# Escherichia coli glgB, 1,4-alpha-glucan branching enzyme GlgB

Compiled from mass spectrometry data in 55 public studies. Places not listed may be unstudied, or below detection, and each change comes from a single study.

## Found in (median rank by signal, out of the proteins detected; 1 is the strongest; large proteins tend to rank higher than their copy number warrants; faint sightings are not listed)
• biofilm  #720 of 2100 (2 studies, 610 to 830)
• cultured cells  #780 of 1900 (44 studies, middle half 520 to 1000)
• adhered cells  #710 of 1000 (1 study)
• cultured cells (Escherichia coli with Eggerthella lenta)  #830 of 1300 (1 study)
• cultured cells (Escherichia coli with Escherichia phage hildybeyeler)  #1200 of 2400 (1 study)
• cultured cells (Escherichia coli with Escherichia virus T7)  #1300 of 2700 (1 study)
• biofilm (Proteus mirabilis with Escherichia coli)  #2200 of 5300 (1 study)
• biofilm (Proteus mirabilis with Escherichia coli with Enterococcus faecalis)  #2400 of 5700 (1 study)

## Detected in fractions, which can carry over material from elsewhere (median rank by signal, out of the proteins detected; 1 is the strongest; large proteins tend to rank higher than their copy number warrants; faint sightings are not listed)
• cultured cells, protein aggregates  #7 of 2400 (1 study)
• cultured cells, Tris/SDS-soluble fraction  #20 of 650 (1 study)
• cultured cells, membrane vesicles, gradient fraction 11  #150 of 1900 (1 study)
• cultured cells, membrane vesicles, gradient fraction 10  #210 of 1100 (1 study)
• cultured cells, insoluble fraction  #400 of 2100 (1 study)
• cultured cells, membrane vesicles  #350 of 1500 (1 study)
• cultured cells, membrane vesicles, gradient fraction 8  #560 of 2000 (1 study)

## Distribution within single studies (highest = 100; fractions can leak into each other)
• fractions of cultured cells: membrane vesicles, gradient fraction 11 100, membrane vesicles, gradient fraction 10 61, membrane vesicles 47, membrane vesicles, gradient fraction 8 33, down to membrane vesicles, gradient fraction 3 14
• fractions of cultured cells: Tris/SDS-soluble fraction 100, Tris/Triton X-100-soluble fraction 2

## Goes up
• early stationary phase vs exponential phase — OOPS interphase (protein-RNA adducts) from UV-cross-linked Escherichia coli K-12 DH5α cells grown in M9LB medium — 1.9× (n=3)
• RNase digestion vs no RNase — OOPS interphase (protein-RNA adducts) from UV-cross-linked Escherichia coli cells — 2× (n=4)
• K4M* strain vs K4e parental strain — engineered formatotrophic Escherichia coli K4 strains — 1.9× (n=3)

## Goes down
• editing-deficient IleRS vs wild-type IleRS, both with clpB deletion and norvaline added — Escherichia coli K-12 cells — 1.9× (n=4)
• norvaline added vs no addition, editing-deficient IleRS with clpB deletion — Escherichia coli K-12 cells — 1.5× (n=4)
• 90 min outgrowth vs stationary phase (0 min) — Escherichia coli K-12 cells growing in LB — 2.2× (n=2)
• nitroxoline-resistant mutant M7 vs wild type — Escherichia coli ATCC 25922 grown to early stationary phase in Mueller-Hinton broth — 1.7× (n=4)
• mnmA deletion vs wild type — Escherichia coli BW25113 cells grown anaerobically in LB with nitrate — 1.5× (n=3)
• corramycin (0.125x MIC) vs DMSO — Escherichia coli ATCC 25922 cells grown in LB to early stationary phase — 2.4× (n=4)
• glucose plus casamino acids vs glucose only, wild type — Escherichia coli BW25113 cells grown in M9 minimal medium — 1.8× (n=3)

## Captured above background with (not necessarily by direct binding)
• DXPS-ABP 1 adduct pull-down vs biotin control — pull-downs from Escherichia coli MG1655 lysate with immobilized DXPS-ABP 1 adducts — 2.4× (n=3, technical repeats)

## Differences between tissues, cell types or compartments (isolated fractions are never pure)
• Tris/Triton X-100-soluble fraction vs Tris-soluble fraction — Escherichia coli K-12 MG1655 cells grown in LB to early stationary phase — quantified only in Triton-soluble (n=3)
• Tris/SDS-soluble fraction vs Tris-soluble fraction — Escherichia coli K-12 MG1655 cells grown in LB to early stationary phase — quantified only in SDS-soluble (n=3)